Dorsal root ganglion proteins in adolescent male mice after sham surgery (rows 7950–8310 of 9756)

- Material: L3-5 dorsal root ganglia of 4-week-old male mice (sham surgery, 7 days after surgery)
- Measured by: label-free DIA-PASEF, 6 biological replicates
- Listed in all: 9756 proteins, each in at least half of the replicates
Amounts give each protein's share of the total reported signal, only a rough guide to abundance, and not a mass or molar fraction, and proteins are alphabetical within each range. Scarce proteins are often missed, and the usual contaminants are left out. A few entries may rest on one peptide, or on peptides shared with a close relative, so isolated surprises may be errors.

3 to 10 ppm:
- Abhd17c Alpha/beta hydrolase domain-containing protein 17C
- Abhd5 1-acylglycerol-3-phosphate O-acyltransferase ABHD5
- Abl1 Tyrosine-protein kinase ABL1
- Abtb3 Ankyrin repeat- and BTB/POZ domain-containing protein 3
- Adcy6 Adenylate cyclase type 6
- Adgb Androglobin
- Adgrb1 Adhesion G protein-coupled receptor B1
- Adgrb2 Adhesion G protein-coupled receptor B2
- Adgre1 Adhesion G protein-coupled receptor E1
- Adgrg5 Adhesion G-protein coupled receptor G5
- Aff4 AF4/FMR2 family member 4
- Amt Aminomethyltransferase, mitochondrial
- Ap1g2 AP-1 complex subunit gamma-like 2
- Apcs Serum amyloid P-component
- Apobr Apolipoprotein B receptor
- Apom Apolipoprotein M
- Arel1 Apoptosis-resistant E3 ubiquitin protein ligase 1
- Arhgap45 Rho GTPase-activating protein 45
- Arid4b AT-rich interactive domain-containing protein 4B
- Arl10 ADP-ribosylation factor-like protein 10
- Arl15 ADP-ribosylation factor-like protein 15
- Arl4c ADP-ribosylation factor-like protein 4C
- Arsg Arylsulfatase G
- Asf1a Histone chaperone ASF1A
- Atpsckmt ATP synthase subunit C lysine N-methyltransferase
- B3GNT2 N-acetyllactosaminide beta-1,3-N-acetylglucosaminyltransferase 2
- Bbs9 Protein PTHB1
- Bin2 Bridging integrator 2
- Blzf1 Golgin-45
- Bmx Cytoplasmic tyrosine-protein kinase BMX
- Brd8 Bromodomain-containing protein 8
- Btk Tyrosine-protein kinase BTK
- Cactin Splicing factor Cactin
- Ccdc137 Coiled-coil domain-containing protein 137
- Ccdc28b Coiled-coil domain-containing protein 28B
- Ccdc86 Coiled-coil domain-containing protein 86
- Cdk13 Cyclin-dependent kinase 13
- Cdyl Chromodomain Y-like protein
- Cenpb Major centromere autoantigen B
- Cep290 Centrosomal protein of 290 kDa
- Cep350 Centrosome-associated protein 350
- Cep43 Centrosomal protein 43
- Chchd5 Coiled-coil-helix-coiled-coil-helix domain-containing protein 5
- Chd9 Chromodomain-helicase-DNA-binding protein 9
- Chia Acidic mammalian chitinase
- Chtf18 Chromosome transmission fidelity protein 18 homolog
- Churc1 Protein Churchill
- Cln3 Battenin
- Cmc4 Cx9C motif-containing protein 4
- Cmtm3 CKLF-like MARVEL transmembrane domain-containing protein 3
- Cnep1r1 Nuclear envelope phosphatase-regulatory subunit 1
- Cnmd Leukocyte cell-derived chemotaxin 1
- Col8a2 Collagen alpha-2(VIII) chain
- Cox10 Protoheme IX farnesyltransferase, mitochondrial
- Crispld2 Cysteine-rich secretory protein LCCL domain-containing 2
- Crtc2 CREB-regulated transcription coactivator 2
- Csmd1 CUB and sushi domain-containing protein 1
- Csprs/Sp100 Component of Sp100-rs
- Ctdsp2 Carboxy-terminal domain RNA polymerase II polypeptide A small phosphatase 2
- Cyb561 Transmembrane ascorbate-dependent reductase CYB561
- Cys1 Cystin-1
- Dact3 Dapper homolog 3
- Dcaf10 DDB1- and CUL4-associated factor 10
- Ddc Aromatic-L-amino-acid decarboxylase
- Ddx31 ATP-dependent DNA helicase DDX31
- Dennd1b DENN domain-containing protein 1B
- Dennd5b DENN domain-containing protein 5B
- Desi1 Desumoylating isopeptidase 1
- Dhrsx Polyprenol dehydrogenase
- Dhtkd1 2-oxoadipate dehydrogenase complex component E1
- Dhx40 Probable ATP-dependent RNA helicase DHX40
- Dis3l DIS3-like exonuclease 1
- Dlc1 Rho GTPase-activating protein 7
- Dnajc25 DnaJ homolog subfamily C member 25
- Dnajc28 DnaJ homolog subfamily C member 28
- Dnttip1 Deoxynucleotidyltransferase terminal-interacting protein 1
- Dock8 Dedicator of cytokinesis protein 8
- Dpys Dihydropyrimidinase
- Dtx2 Probable E3 ubiquitin-protein ligase DTX2
- Dusp23 Dual specificity protein phosphatase 23
- Dync2i1 Cytoplasmic dynein 2 intermediate chain 1
- Dync2i2 Cytoplasmic dynein 2 intermediate chain 2
- E2f4 Transcription factor E2F4
- Eapp E2F-associated phosphoprotein
- Ece2 Endothelin-converting enzyme 2
- Edrf1 Erythroid differentiation-related factor 1
- Efcab14 EF-hand calcium-binding domain-containing protein 14
- Eif1b Eukaryotic translation initiation factor 1b
- Elac1 Zinc phosphodiesterase ELAC protein 1
- Enpp6 Glycerophosphocholine cholinephosphodiesterase ENPP6
- Ephb1/Ephb2 Ephrin type-B receptor 1
- Erf ETS domain-containing transcription factor ERF
- Etfrf1 Electron transfer flavoprotein regulatory factor 1
- Etv6 Transcription factor ETV6
- Evc2 Limbin
- Fam118a Protein FAM118A
- Fam241a Uncharacterized protein FAM241A
- Fam76a Protein FAM76A
- Fam83f Protein FAM83F
- Fastkd5 FAST kinase domain-containing protein 5, mitochondrial
- Fbxo28 F-box only protein 28
- Fgd2 FYVE, RhoGEF and PH domain-containing protein 2
- Fgd5 FYVE, RhoGEF and PH domain-containing protein 5
- Flt1 Vascular endothelial growth factor receptor 1
- Fnbp4 Formin-binding protein 4
- Fuom Fucose mutarotase
- Fzd1 Frizzled-1
- Fzr1 Fizzy-related protein homolog
- Gabra1/Gabra2/Gabra3 Gamma-aminobutyric acid receptor subunit alpha-1
- Gabrb1/Gabrb3 Gamma-aminobutyric acid receptor subunit beta-1
- Galnt11 Polypeptide N-acetylgalactosaminyltransferase 11
- Gdpd2 Glycerophosphoinositol inositolphosphodiesterase GDPD2
- Gjb6 Gap junction beta-6 protein
- Gli2 Zinc finger protein GLI2
- Hapln4 Hyaluronan and proteoglycan link protein 4
- Haus5 HAUS augmin-like complex subunit 5
- Hcn3 Potassium/sodium hyperpolarization-activated cyclic nucleotide-gated channel 3
- Hdac10 Polyamine deacetylase HDAC10
- Herpud1 Homocysteine-responsive endoplasmic reticulum-resident ubiquitin-like domain member 1 protein
- Higd1a HIG1 domain family member 1A, mitochondrial
- Hivep2 Transcription factor HIVEP2
- Hmg20b SWI/SNF-related matrix-associated actin-dependent regulator of chromatin subfamily E member 1-related
- Icoslg ICOS ligand
- Ifi203 Interferon-activable protein 203
- Ift43 Intraflagellar transport protein 43 homolog
- Ift46 Intraflagellar transport protein 46 homolog
- Igfbp4 Insulin-like growth factor-binding protein 4
- Il34 Interleukin-34
- Ilrun Protein ILRUN
- Imp4 U3 small nucleolar ribonucleoprotein protein IMP4
- Ing5 Inhibitor of growth protein 5
- Ippk Inositol-pentakisphosphate 2-kinase
- Iqce IQ domain-containing protein E
- Isg20 Interferon-stimulated gene 20 kDa protein
- Itprip Inositol 1,4,5-trisphosphate receptor-interacting protein
- Jak2 Tyrosine-protein kinase JAK2
- Jmjd6 Bifunctional arginine demethylase and lysyl-hydroxylase JMJD6
- Jun Transcription factor Jun
- Kansl2 KAT8 regulatory NSL complex subunit 2
- Kat2b Histone acetyltransferase KAT2B
- Kat5 Histone acetyltransferase KAT5
- Kat8 Histone acetyltransferase KAT8
- Kcnk1 Potassium channel subfamily K member 1
- Kctd21 BTB/POZ domain-containing protein KCTD21
- Kdm5b Lysine-specific demethylase 5B
- Kdm5c Lysine-specific demethylase 5C
- Kdr Vascular endothelial growth factor receptor 2
- Kiaa1671 Uncharacterized protein KIAA1671
- Kif26b Kinesin-like protein KIF26B
- Kin DNA/RNA-binding protein KIN17
- Klhdc10 Kelch domain-containing protein 10
- Klhl20 Kelch-like protein 20
- Klhl29 Kelch-like protein 29
- Klhl42 Kelch-like protein 42
- Kndc1 Kinase non-catalytic C-lobe domain-containing protein 1
- Ksr2 Kinase suppressor of Ras 2
- Lacc1 Purine nucleoside phosphorylase LACC1
- Lef1/Tcf7/Tcf7l1 Lymphoid enhancer-binding factor 1
- Lgr4 Leucine-rich repeat-containing G-protein coupled receptor 4
- Lipt1 Lipoyl amidotransferase LIPT1, mitochondrial
- Litaf Lipopolysaccharide-induced tumor necrosis factor-alpha factor homolog
- Lmod1 Leiomodin-1
- Loxl2 Lysyl oxidase homolog 2
- Lrp10 Low-density lipoprotein receptor-related protein 10
- Lrp4 Low-density lipoprotein receptor-related protein 4
- Lrp6 Low-density lipoprotein receptor-related protein 6
- Lrrc25 Leucine-rich repeat-containing protein 25
- Lrrc4/Lrrc4b/Lrrc4c Leucine-rich repeat-containing protein 4
- Lzts1 Leucine zipper putative tumor suppressor 1
- Malrd1 MAM and LDL-receptor class A domain-containing protein 1
- Map3k3 Mitogen-activated protein kinase kinase kinase 3
- Matn4 Matrilin-4
- Mboat1 Membrane-bound glycerophospholipid O-acyltransferase 1
- Mbtps1 Membrane-bound transcription factor site-1 protease
- Mcoln1 Mucolipin-1
- Med13 Mediator of RNA polymerase II transcription subunit 13
- Med9 Mediator of RNA polymerase II transcription subunit 9
- Mef2d Myocyte-specific enhancer factor 2D
- Mettl15 12S rRNA N(4)-cytidine methyltransferase METTL15
- Mettl5 rRNA N(6)-adenosine-methyltransferase METTL5
- Mfsd9 Major facilitator superfamily domain-containing protein 9
- Mgat3 Beta-1,4-mannosyl-glycoprotein 4-beta-N-acetylglucosaminyltransferase
- Mgat4a Alpha-1,3-mannosyl-glycoprotein 4-beta-N-acetylglucosaminyltransferase A
- Mgme1 Mitochondrial genome maintenance exonuclease 1
- Mid1 E3 ubiquitin-protein ligase Midline-1
- Mmp9 Matrix metalloproteinase-9
- Mob3a MOB kinase activator 3A
- Mrgbp MRG/MORF4L-binding protein
- Mrgprd Mas-related G-protein coupled receptor member D
- Mrtfa Myocardin-related transcription factor A
- Myct1 Myc target protein 1
- Myoc Myocilin
- Nfrkb Nuclear factor related to kappa-B-binding protein
- Ngdn Neuroguidin
- Nktr NK-tumor recognition protein
- Noc2l Nucleolar complex protein 2 homolog
- Noc4l Nucleolar complex protein 4 homolog
- Nol8 Nucleolar protein 8
- Nop53 Ribosome biogenesis protein NOP53
- Nos1ap Carboxyl-terminal PDZ ligand of neuronal nitric oxide synthase protein
- Npm3 Nucleoplasmin-3
- Nr2c2ap Nuclear receptor 2C2-associated protein
- Nsmce1 Non-structural maintenance of chromosomes element 1 homolog
- Nudt17 m7GpppN-mRNA hydrolase NUDT17
- Nyap2 Neuronal tyrosine-phosphorylated phosphoinositide-3-kinase adapter 2
- Ogfrl1 Opioid growth factor receptor-like protein 1
- Ostm1 Osteopetrosis-associated transmembrane protein 1
- Otub2 Ubiquitin thioesterase OTUB2
- P2ry1 P2Y purinoceptor 1
- Paip2/Paip2b Polyadenylate-binding protein-interacting protein 2
- Papss2 Bifunctional 3'-phosphoadenosine 5'-phosphosulfate synthase 2
- Paqr8 Membrane progestin receptor beta
- Parp2 Poly [ADP-ribose] polymerase 2
- Pbld2 Phenazine biosynthesis-like domain-containing protein 2
- Pbx1 Pre-B-cell leukemia transcription factor 1
- Pbx2 Pre-B-cell leukemia transcription factor 2
- Pcdha4/Pcdha7 Protocadherin alpha-4
- Pcdhb14/Pcdhb18/Pcdhb8 Protocadherin beta-14
- Pcnx3 Pecanex-like protein 3
- Pcsk1 Neuroendocrine convertase 1
- Pcsk5 Proprotein convertase subtilisin/kexin type 5
- Pdf Peptide deformylase, mitochondrial
- Pgk2 Phosphoglycerate kinase 2
- Phf1 PHD finger protein 1
- Phf8 Histone lysine demethylase PHF8
- Pif1 ATP-dependent DNA helicase PIF1
- Pkd1 Polycystin-1
- Plce1 1-phosphatidylinositol 4,5-bisphosphate phosphodiesterase epsilon-1
- Plekhh3 Pleckstrin homology domain-containing family H member 3
- Plekho1 Pleckstrin homology domain-containing family O member 1
- Plin1 Perilipin-1
- Pnisr Arginine/serine-rich protein PNISR
- Pnma2 Paraneoplastic antigen Ma2 homolog
- Pnpla2 Patatin-like phospholipase domain-containing protein 2
- Poc5 Centrosomal protein POC5
- Polg DNA polymerase subunit gamma-1
- Polr1b DNA-directed RNA polymerase I subunit RPA2
- Polr2f DNA-directed RNA polymerases I, II, and III subunit RPABC2
- Polr2j DNA-directed RNA polymerase II subunit RPB11
- Polr3e DNA-directed RNA polymerase III subunit RPC5
- Polr3h DNA-directed RNA polymerase III subunit RPC8
- Pot1 Protection of telomeres protein 1
- Ppm1m Protein phosphatase 1M
- Ppp2r3c Serine/threonine-protein phosphatase 2A regulatory subunit B'' subunit gamma
- Ppp4r3b Serine/threonine-protein phosphatase 4 regulatory subunit 3B
- Prdm12 PR domain zinc finger protein 12
- Prkd2 Serine/threonine-protein kinase D2
- Pros1 Vitamin K-dependent protein S
- Prox2 Prospero homeobox protein 2
- Ptp4a3 Protein tyrosine phosphatase type IVA 3
- Ptprk Receptor-type tyrosine-protein phosphatase kappa
- Rab27b Ras-related protein Rab-27B
- Rassf4 Ras association domain-containing protein 4
- Rbks Ribokinase
- Rce1 CAAX prenyl protease 2
- Rchy1 RING finger and CHY zinc finger domain-containing protein 1
- Relb Transcription factor RelB
- Rgs19 Regulator of G-protein signaling 19
- Rgs4 Regulator of G-protein signaling 4
- Rhpn2 Rhophilin-2
- Rif1 Telomere-associated protein RIF1
- Rims1 Regulating synaptic membrane exocytosis protein 1
- Riok2 Serine/threonine-protein kinase RIO2
- Ripk3 Receptor-interacting serine/threonine-protein kinase 3
- Rlim E3 ubiquitin-protein ligase RLIM
- Rnf145 RING finger protein 145
- Rnf220 E3 ubiquitin-protein ligase Rnf220
- Robo2 Roundabout homolog 2
- Robo4 Roundabout homolog 4
- Rpusd2 Pseudouridylate synthase RPUSD2
- Rrn3 RNA polymerase I-specific transcription initiation factor RRN3
- Rsrp1 Arginine/serine-rich protein 1
- Runx2 Runt-related transcription factor 2
- Ryr1/Ryr2 Ryanodine receptor 1
- Sash3 SAM and SH3 domain-containing protein 3
- Scube1 Signal peptide, CUB and EGF-like domain-containing protein 1
- Sdad1 Protein SDA1 homolog
- Sdsl Serine dehydratase-like
- Sgk3 Serine/threonine-protein kinase Sgk3
- Shisa3 Protein shisa-3 homolog
- Siah1a E3 ubiquitin-protein ligase SIAH1A
- Sike1 Suppressor of IKBKE 1
- Sirt1 NAD-dependent protein deacetylase sirtuin-1
- Six4 Homeobox protein SIX4
- Slc22a3 Solute carrier family 22 member 3
- Slc25a26 Mitochondrial S-adenosylmethionine carrier protein
- Slc25a38 Mitochondrial glycine transporter
- Slc26a11 Sodium-independent sulfate anion transporter
- Slc29a3 Equilibrative nucleoside transporter 3
- Slc2a13 Proton myo-inositol cotransporter
- Slc38a9 Neutral amino acid transporter 9
- Slc39a14 Metal cation symporter ZIP14
- Slc6a2 Sodium-dependent noradrenaline transporter
- Slc6a9 Sodium- and chloride-dependent glycine transporter 1
- Slco2b1 Solute carrier organic anion transporter family member 2B1
- Slit2 Slit homolog 2 protein
- Smad9 Mothers against decapentaplegic homolog 9
- Smc5 Structural maintenance of chromosomes protein 5
- Smim14 Small integral membrane protein 14
- Smoc1 SPARC-related modular calcium-binding protein 1
- Smurf2 E3 ubiquitin-protein ligase SMURF2
- Snx11 Sorting nexin-11
- Spen Msx2-interacting protein
- Spice1 Spindle and centriole-associated protein 1
- Spint1 Kunitz-type protease inhibitor 1
- Spock3 Testican-3
- Sppl3 Signal peptide peptidase-like 3
- Sra1 Steroid receptor RNA activator 1
- Ss18l1 Calcium-responsive transactivator
- St18 Suppression of tumorigenicity 18 protein
- Suds3 Sin3 histone deacetylase corepressor complex component SDS3
- Sult1e1 Sulfotransferase 1E1
- Supt7l STAGA complex 65 subunit gamma
- Surf2 Surfeit locus protein 2
- Tab2 TGF-beta-activated kinase 1 and MAP3K7-binding protein 2
- Tada3 Transcriptional adapter 3
- Taf1 Transcription initiation factor TFIID subunit 1
- Taf6 Transcription initiation factor TFIID subunit 6
- Tafa2 Chemokine-like protein TAFA-2
- TCAIM T-cell activation inhibitor, mitochondrial
- Tdp1 Tyrosyl-DNA phosphodiesterase 1
- Thap11 THAP domain-containing protein 11
- Thra Thyroid hormone receptor alpha
- Tmem130 Transmembrane protein 130
- Tmem151a Transmembrane protein 151A
- Tmem242 Transmembrane protein 242
- Tmem59l Transmembrane protein 59-like
- Tmem79 Transmembrane protein 79
- Tmtc2 Protein O-mannosyl-transferase TMTC2
- Tnfaip8l2 Tumor necrosis factor alpha-induced protein 8-like protein 2
- Tpst2 Protein-tyrosine sulfotransferase 2
- Tram1l1 Translocating chain-associated membrane protein 1-like 1
- Trim72 Tripartite motif-containing protein 72
- Troap Tastin
- Tspan4 Tetraspanin-4
- Tspo Translocator protein
- Ttc7a Tetratricopeptide repeat protein 7A
- Ttf2 Transcription termination factor 2
- Tti2 TELO2-interacting protein 2
- Ube2q2 Ubiquitin-conjugating enzyme E2 Q2
- Ubr7 Putative E3 ubiquitin-protein ligase UBR7
- Ugt1a7 UDP-glucuronosyltransferase 1A7
- Uri1 Unconventional prefoldin RPB5 interactor
- Usp28 Ubiquitin carboxyl-terminal hydrolase 28
- Utp14a U3 small nucleolar RNA-associated protein 14 homolog A
- Utp25 U3 small nucleolar RNA-associated protein 25 homolog
- Uxt Protein UXT
- Vill Villin-like protein
- Vrk2 Serine/threonine-protein kinase VRK2
- Wdr75 WD repeat-containing protein 75
- Wnt7b Protein Wnt-7b
- Wrap73 WD repeat-containing protein WRAP73
- Zbtb11 Zinc finger and BTB domain-containing protein 11
- Zfp91 E3 ubiquitin-protein ligase ZFP91
- Zgpat Zinc finger CCCH-type with G patch domain-containing protein
- Zmynd15 Zinc finger MYND domain-containing protein 15
- Znf318 Zinc finger protein 318
- Znf513 Zinc finger protein 513
- Znf672 Zinc finger protein 672
- Znf687 Zinc finger protein 687
- Znf768 Zinc finger protein 768